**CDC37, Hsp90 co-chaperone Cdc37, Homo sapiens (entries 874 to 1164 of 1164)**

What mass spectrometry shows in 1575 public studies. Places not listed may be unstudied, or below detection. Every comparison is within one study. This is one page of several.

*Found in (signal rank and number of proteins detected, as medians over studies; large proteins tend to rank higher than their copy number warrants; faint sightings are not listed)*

  SCaBER cells  #2700 of 5400 (1 study)
  intracellular in epithelial cells (Pseudomonas aeruginosa with Homo sapiens)  #2400 of 4200 (1 study)
  lung microvascular endothelial cells  #2700 of 4600 (1 study)

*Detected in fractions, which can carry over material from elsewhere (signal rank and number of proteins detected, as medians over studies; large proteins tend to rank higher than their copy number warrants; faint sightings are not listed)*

  fibroblasts, cytosol  #200 of 6100 (1 study)
  fibroblasts, cytosol (Homo sapiens with Murine respirovirus)  #210 of 5900 (1 study)
  DOK cells, migrasomes  #150 of 2300 (1 study)
  H1975 cells, culture medium  #110 of 1200 (1 study)
  endothelial cells, soluble fraction  #78 of 530 (1 study)
  MDA-MB-231 cells, cytosol  #240 of 4200 (1 study)
  MIA PaCa-2 cells, soluble fraction  #170 of 2000 (1 study)
  BEAS-2B cells, cytoplasm  #250 of 3800 (1 study)
  WI-26 fibroblasts, culture medium  #180 of 2000 (1 study)
  HEK293F cells, cytoplasm  #320 of 5700 (1 study)
  MEG-01 cells, secretome  #220 of 2300 (1 study)
  MDA-MB-231 cells, membranes  #300 of 4300 (1 study)
  engineered vascular tissue, soluble extract  #420 of 8100 (1 study)
  MT-2 cells, culture medium (Homo sapiens with human T-lymphotropic virus 1)  #130 of 830 (1 study)
  HCT116 cells, cytoplasm  #270 of 3200 (1 study)
  THP-1 macrophages, culture medium  #170 of 1200 (3 studies, 64 to 360)
  3D bone model, culture medium  #250 of 2300 (1 study)
  breast cancer cell lines, culture medium  #210 of 1500 (1 study)
  cancer-associated myofibroblasts, culture medium  #180 of 1000 (1 study)
  Expi293F cells, extracellular vesicles  #300 of 2900 (1 study)
  lung cancer cell lines, culture medium  #360 of 4100 (1 study)
  pancreatic stellate cells, culture medium  #260 of 2100 (1 study)
  HEK293F cells, cytosol  #310 of 2900 (1 study)
  bone marrow mesenchymal stromal cells, culture medium  #260 of 1900 (1 study)
  hippocampus, RIPA buffer extract  #370 of 4200 (1 study)
  Huh7 cells, cytoplasm  #450 of 5700 (1 study)
  HS-5 cells, culture medium  #270 of 1900 (1 study)
  salivary pellicle, pellicle  #130 of 450 (1 study)
  U937 cells, culture medium  #290 of 2100 (1 study)
  MDA-MB-468 cells, culture medium  #320 of 2400 (1 study)
  brain microvascular endothelial cells, culture medium  #260 of 1700 (1 study)
  bronchoalveolar lavage fluid, depleted of abundant proteins  #270 of 1700 (1 study)
  lung, soluble fraction  #310 of 2300 (1 study)
  umbilical vein endothelial cells, mitochondria (Homo sapiens with Acinetobacter baumannii)  #330 of 2600 (1 study)
  hippocampus, lysis buffer extract  #430 of 4300 (1 study)
  RKO cells, culture medium  #310 of 2200 (1 study)
  appendix, lysosome-enriched fraction  #310 of 2100 (1 study)
  HEK293 cells, cytosol  #400 of 3500 (1 study)
  OE21 cells, culture medium  #240 of 1200 (1 study)
  pancreatic cancer cell lines, culture medium  #440 of 4100 (1 study)
  HEK293 cells, culture medium  #350 of 2500 (1 study)
  brain microvascular endothelial cells, extracellular vesicles  #330 of 2200 (2 studies, 270 to 380)
  IMR-90 cells, soluble fraction  #590 of 7100 (1 study)
  PANC-1 cells, culture medium  #380 of 2800 (1 study)
  stem cells from human exfoliated deciduous teeth, culture medium  #340 of 2100 (1 study)
  retina, lysis buffer extract  #480 of 4400 (1 study)
  Jurkat cells, extracellular vesicles  #470 of 4100 (2 studies, 360 to 580)
  NCI-H358 cells in decellularized lung scaffold, extracellular matrix extract (Homo sapiens with Rattus norvegicus)  #400 of 3000 (1 study)
  retina, RIPA buffer extract  #500 of 4600 (1 study)
  foreskin fibroblasts, cytoplasm  #590 of 5900 (1 study)
  MIA PaCa-2 cells, culture medium  #390 of 2600 (2 studies, 320 to 470)
  iPSC-derived motor neurons, synaptosomes  #450 of 3300 (1 study)
  LNCaP cells, extracellular vesicles  #480 of 3800 (1 study)
  aorta, anion exchange early peak  #270 of 1200 (1 study)
  PC-3 cells, extracellular vesicles  #480 of 3600 (1 study)
  MDA-MB-231 cells, extracellular vesicles  #360 of 2000 (3 studies, 150 to 440)
  HEK293 cells, soluble fraction  #530 of 4300 (1 study)
  THP-1 cells, culture medium  #360 of 2000 (1 study)
  NBL-S cells, plasma membrane  #570 of 4800 (1 study)
  brain, total lysate  #270 of 1100 (1 study)
  neutrophils, cytosol  #320 of 1500 (1 study)
  pancreatic ductal adenocarcinoma cells, secretome  #460 of 3100 (1 study)
  apoptotic bodies, extracellular vesicles  #400 of 2200 (1 study)
  engineered vascular tissue, ECM-enriched extract (guanidine)  #750 of 7800 (1 study)
  HCT116 cells, membranes  #520 of 3800 (1 study)
  HCT116 cells, culture medium  #420 of 2400 (2 studies, 320 to 510)
  IMR-90 cells, insoluble fraction  #720 of 7300 (1 study)
  ASC52telo cells, extracellular vesicles  #520 of 3700 (1 study)
  dental pulp stem cells, culture medium  #410 of 2300 (1 study)
  BxPC-3 cells, culture medium  #440 of 2600 (1 study)
  prostate cancer cells, culture medium  #520 of 3600 (2 studies, 150 to 890)
  seminal plasma, extracellular vesicles  #420 of 2200 (1 study)
  K562 cells, lysosomal insoluble fraction  #540 of 3600 (1 study)
  HNSCC cell lines, culture medium  #500 of 3000 (1 study)
  HUVEC, culture medium  #510 of 3100 (1 study)
  rhabdomyosarcoma cells, membranes  #620 of 4500 (1 study)
  colorectal cancer cell lines, culture medium  #600 of 4100 (1 study)
  iPSC-derived astrocytes, extracellular vesicles (Homo sapiens with JC polyomavirus)  #560 of 3600 (1 study)
  MCF-7 cells, extracellular vesicles  #450 of 2300 (2 studies, 420 to 480)
  NB-EBC1 cells, plasma membrane  #670 of 5000 (1 study)
  cancer-associated fibroblasts, culture medium  #600 of 4100 (1 study)
  glioblastoma cells, culture medium  #460 of 2300 (2 studies, 300 to 600)
  MDA-MB-231 cells, nucleus  #640 of 4600 (1 study)
  Man-13 embryonic stem cells, culture medium  #460 of 2300 (1 study)
  MDA-MB-231 cells, culture medium  #460 of 2300 (4 studies, 160 to 570)
  iPSC-derived astrocytes, culture medium  #540 of 3100 (1 study)
  saliva, extracellular vesicles  #330 of 1100 (1 study)
  iPSC-derived astrocytes, extracellular vesicles  #590 of 3600 (1 study)
  naive pluripotent stem cells, chromatin  #740 of 5600 (1 study)
  cerebral cortex, synaptoneurosomes  #730 of 5400 (1 study)
  myotubes, culture medium  #500 of 2500 (1 study)
  NLF cells, plasma membrane  #670 of 4300 (1 study)
  KM12L4a cells, culture medium  #530 of 2700 (1 study)
  nasal epithelial cells, mucus  #650 of 4000 (1 study)
  HBEC34-KT cells, culture medium  #390 of 1400 (1 study)
  HEK293T cells, culture medium  #420 of 1600 (1 study)
  MDS-L cells, nucleus  #530 of 2400 (1 study)
  C-33 A cells, cytoplasm  #520 of 2300 (1 study)
  colorectal cancer organoids, culture medium  #660 of 3700 (1 study)
  bronchial epithelial cells, mucus  #700 of 4000 (1 study)
  umbilical vein endothelial cells, mitochondria  #600 of 2900 (1 study)
  BEAS-2B cells, nucleus  #670 of 3600 (1 study)
  platelets, secretome  #500 of 1900 (1 study)
  NGP cells, plasma membrane  #860 of 5500 (1 study)
  LoVo cells, culture medium  #530 of 2100 (1 study)
  fetal cortex cerebroids, cellular CHAPS-soluble fraction  #610 of 2700 (1 study)
  angular gyrus, sarkosyl-insoluble fraction  #760 of 4000 (1 study)
  Ewing sarcoma xenograft tumors, plasma membrane (Homo sapiens with Mus musculus)  #520 of 1800 (1 study)
  HEK293T cells, FUS droplets  #590 of 2400 (1 study)
  AC16 cells, extracellular vesicles  #560 of 2000 (1 study)
  adipose-derived mesenchymal stromal cells, culture medium  #760 of 3700 (2 studies, 260 to 1300)
  MOLM-14 cells, extracellular vesicles  #680 of 2800 (1 study)
  blood plasma, depleted of abundant proteins  #600 of 2200 (3 studies, 92 to 830)
  myoblasts, membranes  #710 of 3000 (1 study)
  K562 cells, lysosomes  #810 of 3700 (1 study)
  trophectoderm stem cells, extracellular vesicles  #640 of 2300 (1 study)
  KG-1a cells, SMA-resistant membranes  #690 of 2700 (1 study)
  HD-MB03 cells, nucleus  #630 of 2200 (1 study)
  MDA-MB-231 cells, sheddome supernatant  #620 of 2100 (1 study)
  HEK293 cells, nucleoplasm  #840 of 3700 (2 studies, 670 to 1000)
  HEK293T cells, lysosomes  #730 of 2700 (1 study)
  SU-DHL-5 cells, chromatin  #820 of 3400 (1 study)
  PANC-1 cells, extracellular vesicles  #730 of 2500 (1 study)
  vascular smooth muscle cells, extracellular vesicles  #910 of 3900 (1 study)
  neuroblastoma xenograft, plasma membrane  #980 of 4300 (1 study)
  HEK293F cells, nucleus  #1100 of 5100 (1 study)
  K562 cells, NP-40-soluble fraction  #1100 of 5400 (1 study)
  LS1034 cells, culture medium  #1100 of 5700 (1 study)
  SW480 cells, culture medium  #1100 of 5100 (1 study)
  IMR-5 cells, plasma membrane  #1000 of 4500 (1 study)
  kidney organoids, cellular fraction  #990 of 4100 (1 study)
  SK-N-AS cells, plasma membrane  #1000 of 4400 (1 study)
  SH-SY5Y cells, plasma membrane  #1100 of 4600 (1 study)
  LAPC-4 cells, extracellular vesicles  #1200 of 5600 (1 study)
  iPSC-derived cardiac fibroblast matrix, decellularized extracellular matrix  #1300 of 5700 (1 study)
  fibroblasts, organelles (Homo sapiens with Murine respirovirus)  #1400 of 6700 (1 study)
  HEK293T cells, REEP5-positive ER membrane vesicles  #1000 of 3700 (1 study)
  angular gyrus, Sarkosyl-soluble fraction  #1100 of 4000 (1 study)
  BLaER1 cells, chromatin  #1200 of 4800 (1 study)
  fibroblasts, nucleus  #1500 of 6600 (1 study)
  fibroblasts, organelles  #1500 of 6700 (1 study)
  SK-N-BE(2)-C cells, plasma membrane  #1300 of 4900 (1 study)
  HEK293T cells, microsomes  #1500 of 6400 (1 study)
  fibroblasts, nucleus (Homo sapiens with Murine respirovirus)  #1500 of 6600 (1 study)
  spinal cord, synaptoneurosomes  #1500 of 5500 (1 study)
  HEK293 cells, mitochondria  #1900 of 7000 (2 studies, 1700 to 2100)

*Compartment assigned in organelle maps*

  cytosol  U2OS cells, NCI-H2009 cells, HFFF2 cells, HEK293 cells, SGBS adipocytes, SGBS preadipocytes, THP-1 cells, iNeurons, HaCaT cells, iPSC-CMs, CFBE41o- cells, A549 cells
  cytoplasm  MRC-5 cells, fibroblasts, liver, HCT116 cells

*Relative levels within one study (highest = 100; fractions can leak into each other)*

  HBMEC/ciB cells plasma membrane 100, HBMEC/ciB cells crude membranes 91, hCMEC/D3 cells plasma membrane 47, hCMEC/D3 cells crude membranes 43
  MDA-MB-468 cells 100, MDA-MB-231 cells 58, HCC1937 cells 57, BT-549 cells 47, down to SUM185PE cells 38
  liver sinusoidal endothelial cells 100, Kupffer cells 63, hepatic stellate cells 46, hepatocytes 19
  Caki-1 cells 100, ECRF24 cells 76, A-498 cells 74, ACHN cells 59, down to Caki-2 cells 35
  UT-7 cells 100, NB4 cells 84, HEL92.1.7 cells 79, OCI-AML5 cells 71, down to HL-60 cells 28
  A375 cells 100, G-361 cells 61, SK-MEL-3 cells 53, SH-4 cells 46, down to RPMI-7951 cells 44
  PEER cells 100, BE-13 cells 93, CCRF-SB cells 63, CCRF-HSB-2 cells 61, down to COG-LL-402h cells 26
  KYSE-270 cells 100, COR-L24 cells 80, TT cells 57, SU.86.86 cells 40
  HFE cells 100, MKN cells 64, NUGC cells 45
  HUVEC 100, iPSC-derived endothelial cells 62, induced pluripotent stem cells 29
  fractions of trophectoderm stem cells: whole 100, extracellular vesicles 48, nanovesicles 3
  HCT116 cells 100, HEK293T cells 66, RPE1 cells 66, U2OS cells 48
  PH5CH hepatocytes 100, Hep3B cells 88, Huh7 cells 72, SNU-182 cells 62, down to HLF cells 45
  NCI-H1975 cells 100, SK-MEL-2 cells 97, SK-MEL-147 cells 86, NCI-H2030 cells 76, down to BLM cells 42
  SW1990 cells 100, AsPC-1 cells 27, MIA PaCa-2 cells 21, PANC-1 cells 18, down to HPAC cells 15
  PH5CM-LTb1 cells 100, PH5CH-LTm cells 85, PH5CH cells 64, Hep3B cells 57, down to HLF cells 29
  NCI-H1975 cells culture medium 100, NCI-H23 cells culture medium 98, NCI-H1437 cells culture medium 48
  OVSAHO cells 100, CaOV3 cells 66, SK-OV-3 cells 58, NIH:OVCAR-3 cells 55, down to JHOC-5 cells 37
  bone marrow reticulocytes 100, reticulocytes 79, red blood cells 38
  fractions of neural stem cells: cytosol 100, whole 85, nucleus 19
  MOLM-16 cells 100, K562 cells 35, NOMO-1 cells 24
  fractions of aorta: anion exchange early peak 100, whole extract 13, anion exchange late peak 11
  fractions of MDA-MB-231 cells: large extracellular vesicles 100, motile vesicles 39, small extracellular vesicles 36, blebbisomes 31

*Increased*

  PeS-9 (4 µM, 48 h) vs DMSO vehicle, in human 22Rv1 prostate cancer cells: 1.5x (n=3)
  24 h after induction vs uninduced, both DMSO vehicle, in chromatin fraction of human BLaER1 cells: 1.5x (n=3)
  BT-549 triple-negative breast cancer cells vs non-tumorigenic MCF-10A cells, in human BT-549 breast cancer cells vs human MCF-10A breast epithelial cells: 1.5x (n=9)
  SARS-CoV-2 infection (24 h) vs mock, in human Calu-3 cells: 1.6x (n=3)
  hESC-macrophage engraftment vs no macrophages, day 3, in engineered cardiac microtissues from human embryonic stem cell-derived cardiomyocytes and fibroblasts: 1.5x (n=7)
  5 µM FRB44 vs untreated, in patient-derived GNS166 glioma stem cells cultured as adherent neural stem cell cultures: 2.3x (n=4)
  5 µM FRB56 vs untreated, in patient-derived GNS166 glioma stem cells cultured as adherent neural stem cell cultures: 2.4x (n=4)
  MARCHF6 knockout vs non-targeting control, in human HEK293T cells: 1.4x (n=3)
  ionizing radiation-induced senescence vs proliferating cells, in human hTERT RPE-1 retinal pigment epithelial cells: 1.6x (n=4)
  iPSC-derived endothelial cells (day 21) vs undifferentiated iPSCs, in human iPSC-derived endothelial cells vs human induced pluripotent stem cells: 2.2x (n=3)
  chronic BRAF-inhibitor resistant vs parental, both DMSO-treated, in human K029A melanoma cells: 1.9x (n=3)
  ATP6V1E1 knockdown vs non-targeting control, in lysosomes isolated by Lyso-IP from human K562 CRISPRi cells (total lysosomal extract): 1.5x (n=3)
  chromophobe renal cell carcinoma tumour vs adjacent healthy kidney tissue, in adjacent non-tumour kidney tissue from patients with chromophobe renal cell carcinoma: 1.8x (n=10)
  hepatocellular carcinoma tumor vs adjacent non-tumorous liver, in immune cell-depleted cell pellets (tumor, hepatocyte and stromal cells) from liver tissue of patients with hepatocellular carcinoma: 2.6x (n=29)
  severe alcohol-related hepatitis vs healthy liver, in RIPA-soluble protein fraction of human liver tissue: 1.5x (n=11)
  M1 macrophages vs monocytes, in monocyte-derived myeloid cells from healthy human blood donors vs monocytes from healthy human blood donors: 2.1x (n=3)
  M2 macrophages vs monocytes, in monocyte-derived myeloid cells from healthy human blood donors vs monocytes from healthy human blood donors: 2.3x (n=3)
  palbociclib (7 days) vs DMSO, serum-free medium for the last 24 h, in human MDA-MB-231 breast cancer cells: 1.5x (n=3)
  palbociclib (7 days) vs DMSO, in serum-free culture medium of human MDA-MB-231 breast cancer cells: 2.5x (n=3)
  MDA-MB-231 triple-negative breast cancer cells vs non-tumorigenic MCF-10A cells, in human MDA-MB-231 breast cancer cells vs human MCF-10A breast epithelial cells: 1.9x (n=9)
  PC3 prostate cancer cells vs benign RWPE-1 cells, both in MEM, in human PC3 prostate cancer cells vs human RWPE-1 benign prostate epithelial cells: 1.7x (n=3)
  cisplatin-induced drug-resistant cells vs parental, in single human PC3 prostate cancer cells: 2.5x (n=72)
  signet ring carcinoma cells vs non-cancerous epithelial cells, in laser-microdissected cells from formalin-fixed prostate tissue of a patient with signet ring cell carcinoma: 2.2x (n=3)
  12 h after enzymatic dissociation vs undissociated monolayer, in human induced pluripotent stem cell-derived retinal pigment epithelium monolayers: 1.4x (n=3)
  48 h after enzymatic dissociation vs undissociated monolayer, in human induced pluripotent stem cell-derived retinal pigment epithelium monolayers: 1.6x (n=3)
  enlarged cells vs contact-inhibited cells, both in palbociclib for 6 days, in human RPE1 cells arrested in G1 with palbociclib: 1.4x (n=3)
  Semliki Forest virus infection vs mock, in human THP-1 cells: 2.3x (n=4)
  U266 EVs vs MM.1s EVs, in extracellular vesicles from human U266 multiple myeloma cells vs extracellular vesicles from human MM.1s multiple myeloma cells: 3.8x (n=3)
  reconditioning with whole blood vs decellularized, in tissue-engineered human veins: 1.5x (n=15)

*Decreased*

  actinomycin D + nutlin-3a vs untreated, in human A549 lung carcinoma cells (lysate): 1.9x (n=3)
  adipogenic differentiation (14 days) vs undifferentiated, in human bone marrow-derived mesenchymal stromal cells expanded in culture: 2.1x (n=5)
  cortical organoids (IDMA medium) vs undifferentiated iPSCs, in 10-week cortical organoids differentiated from human induced pluripotent stem cells vs human induced pluripotent stem cells (UCLiOO017-A-1 line): 2x (n=3)
  cortical organoids (BrainPhys medium) vs undifferentiated iPSCs, in 10-week cortical organoids differentiated from human induced pluripotent stem cells vs human induced pluripotent stem cells (UCLiOO017-A-1 line): 4.3x (n=3)
  LIN28B siRNA vs non-targeting control siRNA, in human Daoy medulloblastoma cells: 1.7x (n=3)
  30 days of differentiation vs undifferentiated stem cells, in human neocortex-derived neuroepithelial stem cell cultures: 1.8x (n=3)
  60 days of differentiation vs undifferentiated stem cells, in human neocortex-derived neuroepithelial stem cell cultures: 2.6x (n=3)
  90 days of differentiation vs undifferentiated stem cells, in human neocortex-derived neuroepithelial stem cell cultures: 1.6x (n=3)
  120 days of differentiation vs undifferentiated stem cells, in human neocortex-derived neuroepithelial stem cell cultures: 2.2x (n=2)
  3D bioreactor vs 2D plate culture, supermeres, in conditioned medium of human DiFi colorectal cancer cells: 6.4x (n=3)
  MRPS27 knockout vs wild type, in human HEK293 cells: 1.6x (n=4)
  day 12 of hepatogenic differentiation vs day 0 undifferentiated, in human induced pluripotent stem cells undergoing hepatogenic differentiation: 1.8x (n=4)
  day 12 of HC3X differentiation vs day 0 undifferentiated, in human induced pluripotent stem cells undergoing hepatogenic differentiation: 2.1x (n=4)
  day 20 of HC3X differentiation vs day 0 undifferentiated, in human induced pluripotent stem cells undergoing hepatogenic differentiation: 2.1x (n=4)
  serum-free substitute vs fetal bovine serum at seeding, 3 weeks culture, in 3D spheroids of primary human hepatocytes: 1.5x (n=4)
  JMJD5 (KDM8) knockout vs wild type, in human HepG2 cells: 1.7x (n=3)
  RSL3 vs vehicle (DMSO), in human HT-1080 fibrosarcoma cells: 1.4x (n=3)
  Ngn2-induced neurons (18 days) vs hiPSCs, in human hiPSC-derived Ngn2-induced neurons vs human hiPSCs: 2.2x (n=2)
  day 2 vs day 0 of neuronal differentiation, in H9 human embryonic stem cells differentiating into induced neurons by NGN2 induction: 1.4x (n=2)
  day 4 vs day 0 of neuronal differentiation, in H9 human embryonic stem cells differentiating into induced neurons by NGN2 induction: 1.7x (n=2)
  day 6 vs day 0 of neuronal differentiation, in H9 human embryonic stem cells differentiating into induced neurons by NGN2 induction: 1.9x (n=2)
  day 8 vs day 0 of neuronal differentiation, in H9 human embryonic stem cells differentiating into induced neurons by NGN2 induction: 2x (n=2); this study has 2 more such comparisons
  day 14 of neuronal induction vs undifferentiated iPSCs, in human iPSC-derived cells carrying doxycycline-inducible NGN2, cultured feeder-free: 1.7x (n=3)
  day 60 vs day 5 of maturation, cTnC D65A mutant, in human iPSC-derived cardiomyocytes: 5.7x (n=3)
  day 3 of neuronal differentiation vs undifferentiated iPSCs, in human KOLF2.1J iPSCs differentiated into neurons in culture: 1.6x (n=5)
  day 3 vs day 0 of doxycycline-induced NGN3 differentiation, in human NGN3-inducible iPSC-derived neurons (NGN3m line) differentiated in culture: 1.7x (n=3)
  day 5 vs day 0 of doxycycline-induced NGN3 differentiation, in human NGN3-inducible iPSC-derived neurons (NGN3m line) differentiated in culture: 2.1x (n=3)
  day 7 of differentiation vs day 0 iPSCs, in human Ff-I01 iPSCs differentiated into hepatocyte-like cells in 2D culture: 1.6x (n=3)
  day 9 of differentiation vs day 0 iPSCs, in human Ff-I01 iPSCs differentiated into hepatocyte-like cells in 2D culture: 1.6x (n=3)
  day 11 of differentiation vs day 0 iPSCs, in human Ff-I01 iPSCs differentiated into hepatocyte-like cells in 2D culture: 1.7x (n=3)
  day 13 of differentiation vs day 0 iPSCs, in human Ff-I01 iPSCs differentiated into hepatocyte-like cells in 2D culture: 1.7x (n=3); this study has 2 more such comparisons
  co-culture with neural progenitor cells vs spheroids alone, in human MCF-7 breast cancer cells FACS-sorted from 3D spheroids: 1.3x (n=4)
  neural progenitor cells vs pluripotent stem cells, in neural progenitor cells differentiated from human induced pluripotent stem cells vs human induced pluripotent stem cells: 1.7x (n=6)
  erythrocytes vs circulating reticulocytes, in human erythrocytes isolated from peripheral blood vs human circulating reticulocytes isolated from peripheral blood: 2x (n=4)
  day 3 vs day 0 of neuronal induction, 2D culture, in human ReNcell neural stem cells differentiated into neurons: 1.3x (n=2)
  day 8 vs day 0 of neuronal induction, 2D culture, in human ReNcell neural stem cells differentiated into neurons: 1.4x (n=2)
  day 18 vs day 0 of neuronal induction, 2D culture, in human ReNcell neural stem cells differentiated into neurons: 1.4x (n=2)
  day 8 vs day 0 of neuronal induction, 3D culture, in human ReNcell neural stem cells differentiated into neurons: 1.4x (n=2)
  day 18 vs day 0 of neuronal induction, 3D culture, in human ReNcell neural stem cells differentiated into neurons: 2.1x (n=2)
  retinoic acid in 10% FBS for 6 days vs undifferentiated, in human SH-SY5Y neuroblastoma cells: 1.5x (n=3)
  oxaliplatin vs untreated, both with OGT knockdown, in human SW620 colorectal cancer cells: 2.2x (n=3)
  SW620 vs SW480 cells, in human SW620 colorectal adenocarcinoma cells vs human SW480 colorectal adenocarcinoma cells: 1.4x (n=3)
  TNF plus Smac mimetic plus IDN-6556 (3 h) vs untreated, in culture supernatant of human U937 cells: 1.6x (n=4)

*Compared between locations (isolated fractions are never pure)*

  anion exchange early peak vs protein extract, in guanidine-HCl extracts of thoracic aortic aneurysm tissue from patients: 8.4x higher (n=3)
  anion exchange late peak vs early peak, in guanidine-HCl extracts of thoracic aortic aneurysm tissue from patients: 8.1x lower (n=3)
  density fraction 7 (mitochondria-enriched EVs) vs fraction 4 (endo-lysosomal-enriched EVs), in extracellular vesicles isolated by density gradient from postmortem brain tissue of individuals with Alzheimer's disease: 1.5x lower (n=8)
  density fraction 8 vs fraction 1, in extracellular vesicles isolated by density gradient from postmortem brain tissue of individuals with Alzheimer's disease: 2x lower (n=5)
  nucleus vs cytosol, resting cells, in Homo sapiens CD4+ T cells: 3.9x lower (n=3)
  membrane/organelle fraction vs cytosol, resting cells, in Homo sapiens CD4+ T cells: 2.2x lower (n=3)
  isolated cerebral vessels vs bulk cortical tissue, in cortical brain tissue of healthy adult humans: 2.5x lower (n=4)
  nucleus vs cytoplasm in mock-infected cells, in Homo sapiens cultured cells: 4.3x lower (n=4)
  supermeres vs extracellular vesicle pellet, 2D culture, in conditioned medium of human DiFi colorectal cancer cells: 4.7x higher (n=3)
  fibroblastic foci vs IPF alveoli, in laser-capture microdissected formalin-fixed lung tissue from humans: 1.7x higher (n=12)
  foreskin fibroblasts vs H9 embryonic stem cells, in Homo sapiens: 1.4x higher (n=3)
  foreskin fibroblasts vs HS980 embryonic stem cells, in Homo sapiens: 1.4x higher (n=3)
  nuclear vs cytoplasmic fraction, mock-infected, in Homo sapiens foreskin fibroblasts: 5.1x lower (n=3)
  HBMEC/ciB vs hCMEC/D3 plasma membrane, in Homo sapiens plasma membrane: 2.1x higher (n=3)
  nuclear fraction vs cytoplasmic fraction, in Homo sapiens HEK293F cells: 3.4x lower (n=4)
  microsomes vs cell lysate, in human HEK293T cells expressing cleavable epitope-tagged SEC61b: 1.6x lower (n=3)
  hepatic stellate cells vs hepatocytes, in Homo sapiens: 2.6x higher (n=3)
  HepG2 cells vs PH5CH hepatocytes, in Homo sapiens: 1.7x lower (n=3)
  HLE cells vs PH5CH hepatocytes, in Homo sapiens: 1.9x lower (n=3)
  HUVECs vs iPSCs, in Homo sapiens: 3.4x higher (n=3)
  hiPS cells vs HEK293 cells, both carrying inducible KRAB-dCas9, in Homo sapiens: 1.6x lower (n=3)
  neurites vs somata, wild-type ZNF804A, in Homo sapiens iPSC-derived cortical neurons: 2x higher (n=5)
  KURAMOCHI vs OVSAHO cells, in Homo sapiens: 2.3x lower (n=6)
  KURAMOCHI vs CAOV3 cells, in Homo sapiens: 1.5x lower (n=6)
  liver sinusoidal endothelial cells vs hepatocytes, in Homo sapiens: 5x higher (n=3)
  nucleus vs whole cell input, in human neural stem cells: 4.1x lower (n=4)
  nucleus vs cytosol, in human neural stem cells: 5.1x lower (n=4)
  PC3 vs 22RV1 cells, both vehicle controls in full medium, in Homo sapiens: 3.3x higher (n=2)
  RKO cells vs iPSCs, in Homo sapiens: 1.6x higher (n=3)
  extruded nanovesicles vs whole cell lysate, in Homo sapiens trophectoderm stem cells: 37x lower (n=5)
  extracellular vesicles vs whole cell lysate, in Homo sapiens trophectoderm stem cells: 2x lower (n=6)

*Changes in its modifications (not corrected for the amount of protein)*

  K78 acetylation (Q16543): MS-275 (3 µM, 24 h) vs untreated, in human HAP1 cells: 1.3x lower (n=3)
  K78 acetylation (Q16543): HDAC3 knockout with catalytically inactive HDAC3 vs wild type, in human HAP1 cells: 1.4x higher (n=3)
  S120 phosphorylation (Q16543): 10% serum (10 min) vs untreated, in human BT-474 cells: 3.3x lower (n=4)
  S120 phosphorylation (Q16543): vvDD-IL2 vaccinia virus infection vs mock, in human PANC-1 pancreatic carcinoma cells: 1.6x higher (n=4)
  S13 phosphorylation (Q16543): cisplatin for 24 h vs untreated, V5 control cells, in human OVCAR5 ovarian cancer cells: 2.4x lower (n=4)
  S140 phosphorylation (Q16543): vvDD-IL2 vaccinia virus infection vs mock, in human PANC-1 pancreatic carcinoma cells: 2.2x higher (n=4)
  S300 phosphorylation (Q16543): CRP-XL (10 µg/ml, 5 min) vs resting, in washed blood platelets from healthy adult volunteers: 2.1x higher (n=5)
  S300 phosphorylation (Q16543): okadaic acid vs untreated, in human retinal pigment epithelial cells: 3.3x higher (n=3)
  S300 phosphorylation (Q16543): lipid-tethered Siglec-9 glycopolypeptide vs vehicle, both with LPS for 5 min, in CMAS knockout THP-1 macrophages stimulated with LPS: 9.5x higher (n=3)
  S377 phosphorylation (Q16543): z-VAD-FMK added to carfilzomib vs carfilzomib alone, in human MM.1S multiple myeloma cells: 2.1x higher (n=3)
  T118 phosphorylation (Q16543): okadaic acid vs untreated, in human retinal pigment epithelial cells: 2.6x higher (n=3)
  Y278 phosphorylation (Q16543): 30 min anti-IgM stimulation vs unstimulated, both with DMSO solvent, in human BL-2 Burkitt lymphoma cells: 2.9x higher (n=2)
  Y278 phosphotyrosine (Q16543): CRP-XL (10 µg/ml, 5 min) vs resting, in washed blood platelets from healthy adult volunteers: 12x higher (n=5)
  Y278 tyrosine phosphorylation (Q16543): CSK inhibitor (15 min) vs DMSO, in human TMD8 B-cell lymphoma cells: 3.3x higher (n=3)